# STXBP3 (Syntaxin binding protein 3), Sus scrofa

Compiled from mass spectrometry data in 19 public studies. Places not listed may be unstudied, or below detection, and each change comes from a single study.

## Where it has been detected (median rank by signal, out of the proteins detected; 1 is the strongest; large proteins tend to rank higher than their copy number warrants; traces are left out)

- endometrium [no. 1300 of 5100 (1 study)]
- lung [no. 1600 of 6100 (1 study)]
- caudate nucleus [no. 1600 of 5100 (1 study)]
- right ventricle [no. 1700 of 5000 (1 study)]
- lung [no. 1600 of 4600 (1 study)]
- stomach fundus [no. 1200 of 2400 (1 study)]
- glomerulus [no. 940 of 1400 (1 study)]
- left atrium [no. 1900 of 5200 (1 study)]
- longissimus dorsi muscle [no. 1900 of 5100 (1 study)]
- pancreatic ductal organoids [no. 2500 of 8300 (1 study)]
- left ventricle [no. 2000 of 5000 (1 study)]
- right atrium [no. 2000 of 5200 (1 study)]
- cecum [no. 1700 of 3500 (1 study)]
- duodenum [no. 1700 of 3500 (1 study)]
- jejunum [no. 1700 of 3500 (1 study)]
- anterior pituitary cells [no. 2400 of 6400 (1 study)]
- kidney [no. 1700 of 3300 (1 study)]
- peripheral blood mononuclear cells [no. 1700 of 2800 (1 study)]
- stomach pylorus [no. 1700 of 3000 (1 study)]
- liver [no. 2500 of 5600 (1 study)]
- lung lower lobe [no. 1900 of 3200 (1 study)]
- ileum [no. 2000 of 3300 (1 study)]
- proximal colon [no. 2100 of 3500 (1 study)]
- lung upper lobe [no. 2000 of 2900 (1 study)]
- skeletal muscle [no. 2000 of 3000 (1 study)]
- cerebral cortex [no. 2600 of 4600 (1 study)]
- distal colon [no. 2200 of 3200 (1 study)]
- pancreas [no. 3200 of 6500 (2 studies, 2700 to 3700)]
- granulosa cells [no. 2700 of 4300 (1 study)]

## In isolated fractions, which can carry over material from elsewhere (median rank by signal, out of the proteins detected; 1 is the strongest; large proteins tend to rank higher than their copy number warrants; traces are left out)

- gastric parietal cells, stimulation-associated vesicles [no. 150 of 2400 (1 study)]
- gastric parietal cells, tubulovesicles [no. 170 of 2400 (1 study)]

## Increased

- 6 months vs 0 months old, small-body Lijiang pigs — longissimus dorsi muscle of small-body Lijiang pigs — 1.7× (n=3)